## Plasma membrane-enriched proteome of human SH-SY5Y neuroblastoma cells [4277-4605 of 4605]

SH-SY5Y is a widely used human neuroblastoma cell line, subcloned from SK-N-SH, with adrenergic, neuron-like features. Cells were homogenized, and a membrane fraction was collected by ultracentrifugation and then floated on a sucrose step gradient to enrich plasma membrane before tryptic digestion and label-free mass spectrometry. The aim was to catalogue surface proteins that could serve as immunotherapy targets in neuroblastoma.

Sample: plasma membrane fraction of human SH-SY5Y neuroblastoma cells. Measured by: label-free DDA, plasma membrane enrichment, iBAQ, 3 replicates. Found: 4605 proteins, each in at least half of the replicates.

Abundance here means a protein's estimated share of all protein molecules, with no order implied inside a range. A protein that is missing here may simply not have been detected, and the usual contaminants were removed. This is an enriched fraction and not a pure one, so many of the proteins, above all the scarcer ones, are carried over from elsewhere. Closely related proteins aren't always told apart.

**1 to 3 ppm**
gene	name	known location
AGAP1	Arf-GAP with GTPase, ANK repeat and PH domain-containing protein 1	cytoplasm
AGRN	Agrin	secreted and extracellular space
ARMC6	Armadillo repeat-containing protein 6	
CD2AP	CD2-associated protein	cytoplasm and cytoskeleton
CENPF	Centromere protein F	cytoplasm and perinuclear region
CHPF	Chondroitin sulfate synthase 2	Golgi and cytoplasm
CLCN2	Chloride channel protein 2	cell membrane and basolateral cell membrane
DCLK2	Serine/threonine-protein kinase DCLK2	cytoplasm and cytoskeleton
DENND6A	Protein DENND6A	recycling endosome and cytoplasm
EHHADH	Peroxisomal bifunctional enzyme	peroxisome
EIF4G3	Eukaryotic translation initiation factor 4 gamma 3	
FAS	Tumor necrosis factor receptor superfamily member 6	cell membrane and membrane raft
FTO	Alpha-ketoglutarate-dependent dioxygenase FTO	nucleus and cytoplasm
GRIPAP1	GRIP1-associated protein 1	early endosome membrane and recycling endosome membrane
HCFC1	Host cell factor 1	cytoplasm and nucleus
HEATR5A	HEAT repeat-containing protein 5A	
HERC2	E3 ubiquitin-protein ligase HERC2	cytoplasm and cytoskeleton
KIF1B	Kinesin-like protein KIF1B	cytoplasm and cytoskeleton
KIFAP3	Kinesin-associated protein 3	
KNTC1	Kinetochore-associated protein 1	cytoplasm and nucleus
KRI1	Protein KRI1 homolog	
KRIT1	Krev interaction trapped protein 1	cytoplasm and cytoskeleton
LRP4	Low-density lipoprotein receptor-related protein 4	cell membrane
LUZP1	Leucine zipper protein 1	cytoplasm and cytoskeleton
MAGI1	Membrane-associated guanylate kinase, WW and PDZ domain-containing protein 1	cell junction and tight junction
MBTPS1	Membrane-bound transcription factor site-1 protease	endoplasmic reticulum and Golgi
MCCC2	Methylcrotonoyl-CoA carboxylase beta chain, mitochondrial	mitochondrion
MYO1E	Unconventional myosin-Ie	cytoplasm and cytoskeleton
NDC80	Kinetochore protein NDC80 homolog	nucleus and chromosome
NDST1	Bifunctional heparan sulfate N-deacetylase/N-sulfotransferase 1	Golgi
NUP153	Nuclear pore complex protein Nup153	nucleus and nuclear pore complex
ORC3	Origin recognition complex subunit 3	nucleus and chromosome
ORC4	Origin recognition complex subunit 4	nucleus
PCK2	Phosphoenolpyruvate carboxykinase [GTP], mitochondrial	mitochondrion
PDE8A	High affinity cAMP-specific and IBMX-insensitive 3',5'-cyclic phosphodiesterase 8A	
PLXNB3	Plexin-B3	cell membrane
PPP2R5A	Serine/threonine-protein phosphatase 2A 56 kDa regulatory subunit alpha isoform	cytoplasm and nucleus
PTPN9	Tyrosine-protein phosphatase non-receptor type 9	cytoplasm
QSOX1	Sulfhydryl oxidase 1	Golgi and secreted
SLC44A1	Choline transporter-like protein 1	cell membrane and mitochondrion
SREBF2	Sterol regulatory element-binding protein 2	endoplasmic reticulum and Golgi
SRGAP2	SLIT-ROBO Rho GTPase-activating protein 2	cell membrane and cell projection
TBC1D9B	TBC1 domain family member 9B	membrane
TEX2	Testis-expressed protein 2	endoplasmic reticulum and nucleus
THOC1	THO complex subunit 1	nucleus and nucleoplasm
THUMPD3	tRNA (guanine(6)-N(2))-methyltransferase THUMP3	cytoplasm
TMTC4	Protein O-mannosyl-transferase TMTC4	membrane and endoplasmic reticulum
TRAPPC9	Trafficking protein particle complex subunit 9	Golgi and endoplasmic reticulum
TRIM2	Tripartite motif-containing protein 2	cytoplasm
USP24	Ubiquitin carboxyl-terminal hydrolase 24	
UTRN	Utrophin	postsynaptic cell membrane and cytoplasm
VPS35L	VPS35 endosomal protein-sorting factor-like	membrane and endosome
VPS39	Vam6/Vps39-like protein	cytoplasm and lysosome

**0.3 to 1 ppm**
gene	name	known location
ACAP2	Arf-GAP with coiled-coil, ANK repeat and PH domain-containing protein 2	cell membrane and endosome membrane
ACO1	Cytoplasmic aconitate hydratase	cytoplasm and cytosol
ADAM11	Disintegrin and metalloproteinase domain-containing protein 11	presynaptic cell membrane and perikaryon
ADGRB3	Adhesion G protein-coupled receptor B3	cell membrane
ADGRL3	Adhesion G protein-coupled receptor L3	cell membrane and postsynaptic cell membrane
ADK	Adenosine kinase	nucleus and cytoplasm
AEBP1	Adipocyte enhancer-binding protein 1	secreted and cytoplasm
AFG2B	ATPase family gene 2 protein homolog B	cytoplasm and cytoskeleton
AKAP13	A-kinase anchor protein 13	cytoplasm and cytosol
AKAP17A	A-kinase anchor protein 17A	nucleus
AKAP9	A-kinase anchor protein 9	Golgi and cytoplasm
AKT1	RAC-alpha serine/threonine-protein kinase	cytoplasm and nucleus
ANAPC4	Anaphase-promoting complex subunit 4	nucleus
ANAPC5	Anaphase-promoting complex subunit 5	nucleus and cytoplasm
ANK3	Ankyrin-3	cytoplasm and cytoskeleton
ANKHD1	Ankyrin repeat and KH domain-containing protein 1	cytoplasm
ANKRD27	Ankyrin repeat domain-containing protein 27	early endosome and late endosome
ANLN	Anillin	nucleus and cytoplasm
APC	Adenomatous polyposis coli protein	cell junction and adherens junction
ARFGEF1	Brefeldin A-inhibited guanine nucleotide-exchange protein 1	cytoplasm and perinuclear region
ARHGAP10	Rho GTPase-activating protein 10	cytoplasm and perinuclear region
ARHGAP35	Rho GTPase-activating protein 35	cytoplasm and cytoskeleton
ARHGAP5	Rho GTPase-activating protein 5	cytoplasm and cell membrane
ARHGEF12	Rho guanine nucleotide exchange factor 12	cytoplasm and membrane
ARHGEF28	Rho guanine nucleotide exchange factor 28	cytoplasm and cell membrane
ARID2	AT-rich interactive domain-containing protein 2	nucleus
ATG7	Ubiquitin-like modifier-activating enzyme ATG7	cytoplasm and preautophagosomal structure
ATXN2	Ataxin-2	cytoplasm
BARGIN/SH3BP1	Bargin	cell membrane and cytoplasm
BCKDK	Branched-chain alpha-ketoacid dehydrogenase kinase	mitochondrion
BIRC6	Dual E2 ubiquitin-conjugating enzyme/E3 ubiquitin-protein ligase BIRC6	Golgi and endosome
BLTP1	Bridge-like lipid transfer protein family member 1	cell membrane and endoplasmic reticulum
BLTP2	Bridge-like lipid transfer protein family member 2	cell membrane and endoplasmic reticulum
BMPR2	Bone morphogenetic protein receptor type-2	cell membrane
BRD3	Bromodomain-containing protein 3	nucleus and chromosome
CAMSAP2	Calmodulin-regulated spectrin-associated protein 2	cytoplasm and cytoskeleton
CCAR1	Cell division cycle and apoptosis regulator protein 1	cytoplasm and perinuclear region
CDK17	Cyclin-dependent kinase 17	
CDK5RAP1	Mitochondrial tRNA methylthiotransferase CDK5RAP1	mitochondrion
CDON	Cell adhesion molecule-related/down-regulated by oncogenes	cell membrane
CEP290	Centrosomal protein of 290 kDa	cytoplasm and cytoskeleton
CHD1L	Chromodomain-helicase-DNA-binding protein 1-like	nucleus and chromosome
CHM	Rab proteins geranylgeranyltransferase component A 1	cytoplasm and cytosol
CHRNA5	Neuronal acetylcholine receptor subunit alpha-5	synaptic cell membrane and cell membrane
CHTF18	Chromosome transmission fidelity protein 18 homolog	nucleus
CIT	Citron Rho-interacting kinase	cytoplasm
CLUH	Clustered mitochondria protein homolog	cytoplasm and cytoplasmic granule
CNTN3	Contactin-3	cell membrane
CPPED1	Serine/threonine-protein phosphatase CPPED1	cytoplasm
CTTNBP2NL	CTTNBP2 N-terminal-like protein	cell projection and lamellipodium
CWC22	Pre-mRNA-splicing factor CWC22 homolog	nucleus
DCAF1	DDB1- and CUL4-associated factor 1	cytoplasm and nucleus
DCLK1	Serine/threonine-protein kinase DCLK1	
DDX31	ATP-dependent DNA helicase DDX31	nucleus and nucleolus
DDX51	ATP-dependent RNA helicase DDX51	nucleus and nucleolus
DEPDC1B	DEP domain-containing protein 1B	
DHX16	Pre-mRNA-splicing factor ATP-dependent RNA helicase DHX16	nucleus and nucleoplasm
DHX57	Putative ATP-dependent RNA helicase DHX57	
DNTTIP2	Deoxynucleotidyltransferase terminal-interacting protein 2	nucleus and nucleolus
DOCK9	Dedicator of cytokinesis protein 9	endomembrane system
DYNC2H1	Cytoplasmic dynein 2 heavy chain 1	cytoplasm and cytoskeleton
ECT2	Protein ECT2	nucleus and cytoplasm
EHBP1	EH domain-binding protein 1	cytoplasm and membrane
EHBP1L1	EH domain-binding protein 1-like protein 1	endosome
EHD2	EH domain-containing protein 2	cell membrane and membrane
ELMO1	Engulfment and cell motility protein 1	cytoplasm and cell membrane
ENTPD6	Ectonucleoside triphosphate diphosphohydrolase 6	Golgi and secreted
ERAP1	Endoplasmic reticulum aminopeptidase 1	endoplasmic reticulum
ERCC2	General transcription and DNA repair factor IIH helicase subunit XPD	nucleus and cytoplasm
FAM76B	Protein FAM76B	nucleus
FANCD2	Fanconi anemia group D2 protein	nucleus
FASTKD2	FAST kinase domain-containing protein 2, mitochondrial	mitochondrion
FBXO30	F-box only protein 30	
FHIP2B	FHF complex subunit HOOK-interacting protein 2B	
FLAD1	FAD synthase	mitochondrion and cytoplasm
FLII	Protein flightless-1 homolog	nucleus and cytoplasm
FMN2	Formin-2	cytoplasm and cytoskeleton
FN1	Fibronectin	secreted and extracellular space
FRAS1	Extracellular matrix organizing protein FRAS1	cell membrane
GOPC	Golgi-associated PDZ and coiled-coil motif-containing protein	cytoplasm and Golgi
GPR158	Metabotropic glycine receptor	cell membrane and postsynaptic cell membrane
GTPBP2	GTP-binding protein 2	
HAUS3	HAUS augmin-like complex subunit 3	cytoplasm and cytoskeleton
HAUS6	HAUS augmin-like complex subunit 6	cytoplasm and cytoskeleton
HAUS7	HAUS augmin-like complex subunit 7	cytoplasm and cytoskeleton
HBS1L	HBS1-like protein	cytoplasm
HEATR5B	HEAT repeat-containing protein 5B	cytoplasm and perinuclear region
HELLS	Lymphoid-specific helicase	nucleus
HERC4	Probable E3 ubiquitin-protein ligase HERC4	cytoplasm and cytosol
HGH1	Protein HGH1 homolog	
HID1	Protein HID1	cytoplasm and Golgi
HMGCR	3-hydroxy-3-methylglutaryl-coenzyme A reductase	endoplasmic reticulum and peroxisome
HMGXB4	HMG domain-containing protein 4	nucleus
HTATSF1	17S U2 SnRNP complex component HTATSF1	nucleus and chromosome
HTT	Huntingtin	cytoplasm and nucleus
IGSF9	Protein turtle homolog A	cell membrane and synapse
IL6ST	Interleukin-6 receptor subunit beta	cell membrane and secreted
IQSEC1	IQ motif and SEC7 domain-containing protein 1	cytoplasm and nucleus
ITPR3	Inositol 1,4,5-trisphosphate-gated calcium channel ITPR3	endoplasmic reticulum and cytoplasmic vesicle
KDM3B	Lysine-specific demethylase 3B	nucleus
KIF14	Kinesin-like protein KIF14	nucleus and cytoplasm
KIF1A	Kinesin-like protein KIF1A	cytoplasm and cytoskeleton
LPIN1	Phosphatidate phosphatase LPIN1	cytoplasm and cytosol
LRCH2	Leucine-rich repeat and calponin homology domain-containing protein 2	
LZTR1	Leucine-zipper-like transcriptional regulator 1	endomembrane system and recycling endosome
MAP1A	Microtubule-associated protein 1A	cytoplasm and cytoskeleton
MAP3K1	Mitogen-activated protein kinase kinase kinase 1	
MAP3K12	Mitogen-activated protein kinase kinase kinase 12	cytoplasm and cell membrane
MAP6	Microtubule-associated protein 6	cytoplasm and cytoskeleton
MAPK7	Mitogen-activated protein kinase 7	cytoplasm and nucleus
MCCC1	Methylcrotonoyl-CoA carboxylase subunit alpha, mitochondrial	mitochondrion
MCF2L	Guanine nucleotide exchange factor DBS	cytoplasm and cell membrane
MDN1	Midasin	nucleus and nucleolus
MED15	Mediator of RNA polymerase II transcription subunit 15	cytoplasm and nucleus
MED23	Mediator of RNA polymerase II transcription subunit 23	nucleus
MED29	Mediator of RNA polymerase II transcription subunit 29	nucleus
MGAT4B	Alpha-1,3-mannosyl-glycoprotein 4-beta-N-acetylglucosaminyltransferase B	Golgi
MRTFB	Myocardin-related transcription factor B	nucleus
MSH3	DNA mismatch repair protein Msh3	
MTR	Methionine synthase	cytoplasm
MYH14	Myosin-14	
MYO18A	Unconventional myosin-XVIIIa	Golgi and cytoplasm
MYO9B	Unconventional myosin-IXb	cytoplasm and cell cortex
NBEA	Neurobeachin	cytoplasm and membrane
NBR1	Next to BRCA1 gene 1 protein	cytoplasm and cytoplasmic vesicle
NFKB2	Nuclear factor NF-kappa-B p100 subunit	nucleus and cytoplasm
NHSL2	NHS-like protein 2	
OCRL	Inositol polyphosphate 5-phosphatase OCRL	cytoplasmic vesicle and phagosome membrane
OSBPL9	Oxysterol-binding protein-related protein 9	late endosome membrane and Golgi
PAF1	RNA polymerase II-associated factor 1 homolog	nucleus
PARG	Poly(ADP-ribose) glycohydrolase	nucleus and cytoplasm
PATL1	Protein PAT1 homolog 1	cytoplasm and p-body
PC	Pyruvate carboxylase, mitochondrial	mitochondrion
PDE4DIP	Myomegalin	Golgi and cytoplasm
PEX1	Peroxisomal ATPase PEX1	cytoplasm and cytosol
PHACTR4	Phosphatase and actin regulator 4	cytoplasm and cell projection
PHIP	PH-interacting protein	nucleus
PIK3C2A	Phosphatidylinositol 4-phosphate 3-kinase C2 domain-containing subunit alpha	cell membrane and cytoplasmic vesicle
PIK3CA	Phosphatidylinositol 4,5-bisphosphate 3-kinase catalytic subunit alpha isoform	
PKN1	Serine/threonine-protein kinase N1	cytoplasm and nucleus
PKP2	Plakophilin-2	nucleus and cell junction
PLCD4	1-phosphatidylinositol 4,5-bisphosphate phosphodiesterase delta-4	membrane and nucleus
PNPLA2	Patatin-like phospholipase domain-containing protein 2	lipid droplet and cell membrane
POLR1B	DNA-directed RNA polymerase I subunit RPA2	nucleus and nucleolus
POLR3A	DNA-directed RNA polymerase III subunit RPC1	nucleus and cytoplasm
POLR3B	DNA-directed RNA polymerase III subunit RPC2	nucleus and cytoplasm
POLR3C	DNA-directed RNA polymerase III subunit RPC3	nucleus
PPP1R10	Serine/threonine-protein phosphatase 1 regulatory subunit 10	nucleus and chromosome
PRIM2	DNA primase large subunit	
PRR36	Proline-rich protein 36	
PRRC2A	Protein PRRC2A	cytoplasm and nucleus
RALGAPA1	Ral GTPase-activating protein subunit alpha-1	cytoplasm and nucleus
RANBP10	Ran-binding protein 10	cytoplasm and cytosol
RASA1	Ras GTPase-activating protein 1	cytoplasm
RASA2	Ras GTPase-activating protein 2	cytoplasm and perinuclear region
RASA3	Ras GTPase-activating protein 3	cell membrane
RASAL2	Ras GTPase-activating protein nGAP	
RASSF8	Ras association domain-containing protein 8	
RBBP5	Retinoblastoma-binding protein 5	nucleus
RBM19	Probable RNA-binding protein 19	nucleus and nucleolus
REPS1	RalBP1-associated Eps domain-containing protein 1	membrane and clathrin-coated pit
RGS12	Regulator of G-protein signaling 12	nucleus and cytoplasm
RICTOR	Rapamycin-insensitive companion of mTOR	cell membrane and endoplasmic reticulum
RINT1	RAD50-interacting protein 1	cytoplasm and endoplasmic reticulum
RNF19A	E3 ubiquitin-protein ligase RNF19A	membrane and cytoplasm
RNF20	E3 ubiquitin-protein ligase BRE1A	nucleus
RNF31	E3 ubiquitin-protein ligase RNF31	cytoplasm
RNF40	E3 ubiquitin-protein ligase BRE1B	nucleus
RPS6KA1	Ribosomal protein S6 kinase alpha-1	nucleus and cytoplasm
RSF1	Remodeling and spacing factor 1	nucleus
RTKN	Rhotekin	
SAAL1	Protein SAAL1	nucleus
SACS	Sacsin	cytoplasm
SCAF1	Splicing factor, arginine/serine-rich 19	nucleus
SCN3A	Sodium channel protein type 3 subunit alpha	cell membrane and basal cell membrane
SCYL1	N-terminal kinase-like protein	cytoplasm and cytoskeleton
SEMA4F	Semaphorin-4F	cell membrane and postsynaptic density
SEMA5B	Semaphorin-5B	membrane
SEMA6A	Semaphorin-6A	cell membrane
SEMA6D	Semaphorin-6D	cell membrane and cytoplasm
SESTD1	SEC14 domain and spectrin repeat-containing protein 1	
SETD3	Actin-histidine N-methyltransferase	cytoplasm and nucleus
SH2B1	SH2B adapter protein 1	cytoplasm and membrane
SHMT1	Serine hydroxymethyltransferase, cytosolic	cytoplasm
SIN3A	Paired amphipathic helix protein Sin3a	nucleus and nucleolus
SIPA1L1	Signal-induced proliferation-associated 1-like protein 1	cytoplasm and cytoskeleton
SLITRK5	SLIT and NTRK-like protein 5	membrane
SNX13	Sorting nexin-13	early endosome membrane
SNX25	Sorting nexin-25	endosome membrane
SOS1	Son of sevenless homolog 1	
SPECC1	Cytospin-B	nucleus and membrane
SPG7	Mitochondrial inner membrane m-AAA protease component paraplegin	mitochondrion
SRGAP1	SLIT-ROBO Rho GTPase-activating protein 1	
STAG1	Cohesin subunit SA-1	nucleus and chromosome
STK10	Serine/threonine-protein kinase 10	cell membrane
SWAP70	Switch-associated protein 70	cytoplasm and cell membrane
TAOK2	Serine/threonine-protein kinase TAO2	cytoplasmic vesicle membrane and cytoplasm
TAOK3	Serine/threonine-protein kinase TAO3	cytoplasm and cell membrane
TARS2	Threonine--tRNA ligase, mitochondrial	mitochondrion
TCF4	Transcription factor 4	nucleus
TECPR1	Tectonin beta-propeller repeat-containing protein 1	cytoplasmic vesicle and autophagosome membrane
TFIP11	Tuftelin-interacting protein 11	cytoplasm and nucleus
TIMELESS	Protein timeless homolog	nucleus and chromosome
TJP2	Tight junction protein 2	cell junction and adherens junction
TMC6	Transmembrane channel-like protein 6	endoplasmic reticulum and Golgi
TMF1	TATA element modulatory factor	cytoplasm and nucleus
TRAF2	TNF receptor-associated factor 2	cytoplasm
TRAF5	TNF receptor-associated factor 5	cytoplasm and cytosol
TRIM24	Transcription intermediary factor 1-alpha	nucleus and cytoplasm
TTK	Dual specificity protein kinase TTK	
TTN	Titin	cytoplasm and nucleus
TUT7	Terminal uridylyltransferase 7	cytoplasm
TWNK	Twinkle mtDNA helicase	mitochondrion
TYK2	Non-receptor tyrosine-protein kinase TYK2	
UACA	Uveal autoantigen with coiled-coil domains and ankyrin repeats	nucleus and cytoplasm
UBR1	E3 ubiquitin-protein ligase UBR1	cytoplasm and cytosol
URB1	Nucleolar pre-ribosomal-associated protein 1	nucleus and nucleolus
URB2	Unhealthy ribosome biogenesis protein 2 homolog	nucleus and nucleolus
USP11	Ubiquitin carboxyl-terminal hydrolase 11	nucleus and cytoplasm
USP47	Ubiquitin carboxyl-terminal hydrolase 47	cytoplasm
VAV2	Guanine nucleotide exchange factor VAV2	
VEZF1	Vascular endothelial zinc finger 1	nucleus
VIRMA	Protein virilizer homolog	nucleus and nucleoplasm
VPS8	Vacuolar protein sorting-associated protein 8 homolog	early endosome
VWA8	von Willebrand factor A domain-containing protein 8	mitochondrion and peroxisome
WDHD1	WD repeat and HMG-box DNA-binding protein 1	nucleus and nucleoplasm
WDR33	pre-mRNA 3' end processing protein WDR33	nucleus
WDR37	WD repeat-containing protein 37	cytoplasm and nucleus
WDR7	WD repeat-containing protein 7	
WTAP	Pre-mRNA-splicing regulator WTAP	nucleus and nucleoplasm
XPO4	Exportin-4	cytoplasm and nucleus
XRN1	5'-3' exoribonuclease 1	cytoplasm
ZC3H7B	Zinc finger CCCH domain-containing protein 7B	nucleus
ZDHHC8	Palmitoyltransferase ZDHHC8	Golgi and mitochondrion
ZNF316	Zinc finger protein 316	nucleus
ZNF638	Zinc finger protein 638	nucleus
ZPR1	Zinc finger protein ZPR1	nucleus and nucleolus
ZYG11B	Protein zyg-11 homolog B	cytoplasm

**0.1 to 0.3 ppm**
gene	protein name	known location
AHNAK2	Protein AHNAK2	nucleus
ANAPC1	Anaphase-promoting complex subunit 1	
AP4B1	AP-4 complex subunit beta-1	Golgi
ASPM	Abnormal spindle-like microcephaly-associated protein	cytoplasm and cytoskeleton
ATRX	Transcriptional regulator ATRX	nucleus and chromosome
CAMSAP1	Calmodulin-regulated spectrin-associated protein 1	cytoplasm and cytoskeleton
CGN	Cingulin	cell junction and tight junction
CGNL1	Cingulin-like protein 1	cell junction and tight junction
DHX29	ATP-dependent RNA helicase DHX29	cytoplasm
DOP1B	Protein DOP1B	early endosome membrane and Golgi
DSCAML1	Cell adhesion molecule DSCAML1	cell membrane and synapse
FYCO1	FYVE and coiled-coil domain-containing protein 1	cytoplasmic vesicle and autophagosome
HECW2	E3 ubiquitin-protein ligase HECW2	cytoplasm and cytoskeleton
IFT172	Intraflagellar transport protein 172 homolog	cell projection and cilium
ISG20L2	Interferon-stimulated 20 kDa exonuclease-like 2	nucleus and nucleolus
KIF13B	Kinesin-like protein KIF13B	cytoplasm and cytoskeleton
MINK1	Misshapen-like kinase 1	cytoplasm and postsynaptic density
MKI67	Proliferation marker protein Ki-67	chromosome and nucleus
MTMR4	Phosphatidylinositol-3,5-bisphosphate 3-phosphatase MTMR4	early endosome membrane and recycling endosome membrane
NSD2	Histone-lysine N-methyltransferase NSD2	nucleus and chromosome
PPFIBP2	Liprin-beta-2	
PSME4	Proteasome activator complex subunit 4	cytoplasm and cytosol
RAPH1	Ras-associated and pleckstrin homology domains-containing protein 1	cell membrane and cell projection
RIF1	Telomere-associated protein RIF1	nucleus and chromosome
SCYL3	Protein-associating with the carboxyl-terminal domain of ezrin	cytoplasm and Golgi
SMCHD1	Structural maintenance of chromosomes flexible hinge domain-containing protein 1	chromosome
TENM2	Teneurin-2	cell membrane and presynaptic cell membrane
THADA	tRNA (32-2'-O)-methyltransferase regulator THADA	
TNKS1BP1	182 kDa tankyrase-1-binding protein	nucleus and cytoplasm
TRIOBP	TRIO and F-actin-binding protein	nucleus and cytoplasm
TUT4	Terminal uridylyltransferase 4	nucleus and cytoplasm
UNC13B	Protein unc-13 homolog B	cytoplasm and membrane
UNC79	Protein unc-79 homolog	cell membrane
USP9Y	Ubiquitin carboxyl-terminal hydrolase 9Y	
WDR6	tRNA (34-2'-O)-methyltransferase regulator WDR6	cytoplasm
ZC3H4	Zinc finger CCCH domain-containing protein 4	chromosome

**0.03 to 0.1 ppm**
gene	protein name	known location
SMG1	Serine/threonine-protein kinase SMG1	nucleus and cytoplasm
TACC2	Transforming acidic coiled-coil-containing protein 2	cytoplasm and nucleus